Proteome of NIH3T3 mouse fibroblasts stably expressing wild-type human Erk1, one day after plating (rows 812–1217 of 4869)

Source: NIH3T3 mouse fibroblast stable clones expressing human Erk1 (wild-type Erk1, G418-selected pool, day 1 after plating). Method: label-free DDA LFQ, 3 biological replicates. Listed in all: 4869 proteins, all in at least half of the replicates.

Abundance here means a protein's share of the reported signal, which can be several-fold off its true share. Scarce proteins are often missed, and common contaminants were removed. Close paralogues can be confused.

rank,gene name,amount (%)
812,Gfpt1,0.022
813,Cyb5a,0.022
814,Lnpep,0.022
815,H1-1,0.022
816,Elp1,0.022
817,Iap,0.022
818,Lpp,0.022
819,Tomm70,0.022
820,Ak1,0.022
821,Snx9,0.022
822,Cluh,0.022
823,Dnm2,0.022
824,Sf3a3,0.021
825,Psmb3,0.021
826,Arhgap1,0.021
827,Adh5,0.021
828,U2af2,0.021
829,Ilk,0.021
830,Prdx5,0.021
831,Usp7,0.021
832,Ap2a1,0.021
833,Pepd,0.021
834,Ndufa4,0.021
835,Nup155,0.021
836,Acaa2,0.021
837,Glod4,0.021
838,Smc4,0.021
839,Sec13,0.021
840,Dync1i2,0.021
841,Sh3bgrl,0.021
842,Surf4,0.021
843,Epb41l3,0.021
844,Sarnp,0.021
845,Rsu1,0.021
846,Naa15,0.021
847,Psmb4,0.021
848,Ilf3,0.021
849,Nutf2,0.021
850,Gtpbp4,0.021
851,Ncapd2,0.021
852,Rrp12,0.021
853,Cops2,0.021
854,Cnot1,0.021
855,Nnt,0.021
856,Nckap1,0.021
857,Eif6,0.021
858,Galk1,0.021
859,Eif3k,0.021
860,Psmb2,0.021
861,Erp29,0.02
862,Crk,0.02
863,Rps6ka3,0.02
864,Api5,0.02
865,Pcbp2,0.02
866,Atf6b,0.02
867,Prune2,0.02
868,Tm9sf4,0.02
869,Cbx5,0.02
870,Afdn,0.02
871,Bub3,0.02
872,Eps8,0.02
873,Myadm,0.02
874,Sec61a1,0.02
875,Trnt1,0.02
876,Cope,0.02
877,Mtch2,0.02
878,Myo5a,0.02
879,Psma7,0.02
880,Ube2k,0.02
881,Snrpd3,0.02
882,Dab2,0.02
883,Cul3,0.02
884,Arpc5,0.02
885,Mpst,0.02
886,Serpinb1a,0.02
887,Abcf1,0.02
888,Slc25a24,0.02
889,Igf2bp1,0.02
890,Rab10,0.02
891,Gnas,0.02
892,Pdha1,0.02
893,Apex1,0.02
894,Sun2,0.02
895,Adprh,0.02
896,Rrm2,0.02
897,Cyp20a1,0.02
898,Mtdh,0.019
899,Acot9,0.019
900,Ptgr1,0.019
901,Anxa11,0.019
902,Xdh,0.019
903,Nup85,0.019
904,Nqo1,0.019
905,Sf1,0.019
906,Edc4,0.019
907,U2af1/U2af1l4,0.019
908,Wdr12,0.019
909,Eps15,0.019
910,Arf6,0.019
911,Ttll12,0.019
912,Vapb,0.019
913,Clint1,0.019
914,Pcolce,0.019
915,Ppp1ca,0.019
916,Cdk6,0.019
917,Sec22b,0.019
918,H3c2/H3c1,0.019
919,Zmpste24,0.019
920,Snx3,0.019
921,Dbnl,0.019
922,Srprb,0.019
923,Pitpnb,0.019
924,Clta,0.019
925,Srsf7,0.019
926,Ptgs1,0.019
927,Fkbp3,0.019
928,Pdap1,0.019
929,Nucb1,0.019
930,Napa,0.019
931,Glo1,0.019
932,Snu13,0.019
933,Hp1bp3,0.019
934,Col3a1,0.019
935,Lox,0.019
936,Baiap2,0.019
937,Tpd52l2,0.019
938,Sacm1l,0.018
939,Gfus,0.018
940,Tnpo1,0.018
941,Eif4e,0.018
942,Bax,0.018
943,Tcof1,0.018
944,Rap1gds1,0.018
945,Oga,0.018
946,Galnt2,0.018
947,Prrc2c,0.018
948,Nap1l4,0.018
949,Lamb1,0.018
950,Igf2bp2,0.018
951,Sdhb,0.018
952,Sucla2,0.018
953,Ppp1r12a,0.018
954,Rab18,0.018
955,Chchd3,0.018
956,Ap3d1,0.018
957,Rbm14,0.018
958,Nans,0.018
959,Spr,0.018
960,Psmd4,0.018
961,Ppm1g,0.018
962,Snrnp70,0.018
963,Skp1,0.018
964,Cdc5l,0.018
965,Eno3,0.018
966,Tjp1,0.018
967,Cd44,0.018
968,Vwa5a,0.018
969,Hnrnpa0,0.017
970,Pcyox1,0.017
971,Cfl2,0.017
972,Ube2i,0.017
973,Pygb,0.017
974,Lig1,0.017
975,Rpl29,0.017
976,Mydgf,0.017
977,Rbbp4,0.017
978,Kdm3a,0.017
979,Fermt2,0.017
980,Atp5f1d,0.017
981,Rbm8a,0.017
982,Ero1a,0.017
983,Arhgef2,0.017
984,Ube2m,0.017
985,Dkc1,0.017
986,Vps26a,0.017
987,Add1,0.017
988,Cpne1,0.017
989,Erh,0.017
990,Gsr,0.017
991,Rtn3,0.017
992,Atp5mf,0.017
993,Tgm2,0.017
994,Xpo5,0.017
995,Aaas,0.017
996,Usp9x,0.017
997,Myef2,0.017
998,Septin8,0.016
999,Sec23b,0.016
1000,Tm9sf3,0.016
1001,Rragc,0.016
1002,Dpp3,0.016
1003,P3h1,0.016
1004,Sqstm1,0.016
1005,Camk2d,0.016
1006,Ktn1,0.016
1007,Gns,0.016
1008,Rpa1,0.016
1009,Birc6,0.016
1010,Capza1,0.016
1011,Ilf2,0.016
1012,Pmm2,0.016
1013,Drg2,0.016
1014,Blmh,0.016
1015,Cndp2,0.016
1016,Txndc17,0.016
1017,Map6,0.016
1018,Srrt,0.016
1019,Eloc,0.016
1020,Nomo1,0.016
1021,Npm3,0.016
1022,Impa1,0.016
1023,Uba6,0.016
1024,Dynlrb1,0.016
1025,Inf2,0.016
1026,Psme3,0.016
1027,Ndrg1,0.016
1028,Cth,0.016
1029,Abracl,0.016
1030,Fkbp11,0.016
1031,Slc25a12,0.015
1032,Tomm40,0.015
1033,Spag9,0.015
1034,Sparc,0.015
1035,Ubtf,0.015
1036,Bgn,0.015
1037,Palld,0.015
1038,Acot2,0.015
1039,Bsg,0.015
1040,Arfip1,0.015
1041,Hnrnpul2,0.015
1042,Faf1,0.015
1043,Rab5c,0.015
1044,Ostf1,0.015
1045,Blvra,0.015
1046,Parva,0.015
1047,Snx2,0.015
1048,Supt16h,0.015
1049,Man2a1,0.015
1050,Ubxn1,0.015
1051,Nucb2,0.015
1052,Slc7a5,0.015
1053,Tbcd,0.015
1054,Ppp6r3,0.015
1055,Nup98,0.015
1056,Ldhb,0.015
1057,Acat2,0.015
1058,Hsd17b4,0.015
1059,Ddx39b,0.015
1060,Eci1,0.015
1061,Ddx42,0.015
1062,Memo1,0.015
1063,Pycr1,0.015
1064,Tln2,0.015
1065,Cops3,0.015
1066,Swap70,0.015
1067,FAM120A,0.015
1068,Usp47,0.015
1069,Tns3,0.015
1070,Aimp2,0.015
1071,Clip1,0.015
1072,Pes1,0.015
1073,Ykt6,0.015
1074,Jpt2,0.015
1075,Tra2b,0.015
1076,Cdh2,0.015
1077,Hmox2,0.014
1078,Ppp4r3b,0.014
1079,Myo1d,0.014
1080,Cyfip1,0.014
1081,Pnp,0.014
1082,Snx1,0.014
1083,Uchl5,0.014
1084,Bzw2,0.014
1085,Sugt1,0.014
1086,Atp6v1c1,0.014
1087,Tsn,0.014
1088,Snrpa1,0.014
1089,Sgta,0.014
1090,Asph,0.014
1091,Ssr1,0.014
1092,Rbm25,0.014
1093,Dnttip2,0.014
1094,Xrn2,0.014
1095,Stat3,0.014
1096,Dock7,0.014
1097,Dnpep,0.014
1098,Hmga1,0.014
1099,Ak4,0.014
1100,Sec23ip,0.014
1101,Letm1,0.014
1102,Timm50,0.014
1103,Stmn1,0.014
1104,Bag6,0.014
1105,Sart1,0.014
1106,Samm50,0.014
1107,Ndufs1,0.014
1108,Ddx18,0.014
1109,Akr1b8,0.014
1110,Csnk2a1,0.014
1111,Ddx19a,0.014
1112,Acad9,0.014
1113,Ftsj3,0.014
1114,Get3,0.014
1115,Ubqln2,0.014
1116,Manf,0.014
1117,Atp6v1h,0.014
1118,Zc3hav1,0.014
1119,Sqor,0.014
1120,Atp1b3,0.014
1121,Chordc1,0.014
1122,Ctsb,0.014
1123,Atox1,0.014
1124,Cops5,0.014
1125,Sec63,0.014
1126,Pds5b,0.014
1127,Smchd1,0.014
1128,Txlna,0.013
1129,Ehd4,0.013
1130,Rbm39,0.013
1131,Pc,0.013
1132,Slc2a1,0.013
1133,Plxnb2,0.013
1134,Ctnnb1,0.013
1135,Aifm1,0.013
1136,Rras2,0.013
1137,Kiaa1671,0.013
1138,Actr1a,0.013
1139,Rps27l,0.013
1140,Rab21,0.013
1141,Hmox1,0.013
1142,Fen1,0.013
1143,Timm13,0.013
1144,Carhsp1,0.013
1145,Tbc1d15,0.013
1146,Washc2,0.013
1147,Cbr3,0.013
1148,Mlkl,0.013
1149,Mrpl12,0.013
1150,Rpl22l1,0.013
1151,Picalm,0.013
1152,Hnrnph2,0.013
1153,Ddx54,0.013
1154,Nudcd1,0.013
1155,Bop1,0.013
1156,Sod2,0.013
1157,Mlec,0.013
1158,Decr1,0.013
1159,Rad50,0.013
1160,Prrc2a,0.013
1161,Sgpl1,0.013
1162,Mia3,0.013
1163,Snrpb/Snrpn,0.013
1164,Prpf6,0.013
1165,Sdcbp,0.013
1166,Msh6,0.013
1167,Mprip,0.013
1168,Usp24,0.013
1169,Dad1,0.013
1170,Hnrnph1,0.013
1171,Txn2,0.013
1172,Metap2,0.013
1173,Ociad1,0.012
1174,Uqcrb,0.012
1175,Copz1,0.012
1176,Rcc1,0.012
1177,Uhrf1,0.012
1178,Srsf6,0.012
1179,Nat10,0.012
1180,Add3,0.012
1181,Slc25a11,0.012
1182,Cdc42bpb,0.012
1183,Washc5,0.012
1184,Itgb6,0.012
1185,Sart3,0.012
1186,Ipo8,0.012
1187,Smarcc2,0.012
1188,Magoh/Magohb,0.012
1189,Ciapin1,0.012
1190,Plcd1,0.012
1191,Supt5h,0.012
1192,Dlgap5,0.012
1193,Rock2,0.012
1194,Drg1,0.012
1195,Cat,0.012
1196,Ak3,0.012
1197,Cox5a,0.012
1198,Pgrmc1,0.012
1199,Ube2d3/Ube2d2,0.012
1200,Capn1,0.012
1201,Cav2,0.012
1202,Ctsa,0.012
1203,Thy1,0.012
1204,Pbdc1,0.012
1205,Timm44,0.012
1206,Tcerg1,0.012
1207,Ctsz,0.012
1208,Pfkm,0.012
1209,Sar1a,0.012
1210,Snrpa,0.012
1211,Nploc4,0.012
1212,Prdm16,0.012
1213,Cltb,0.012
1214,Ddx46,0.012
1215,Hat1,0.012
1216,Scarb2,0.012
1217,Nudt21,0.012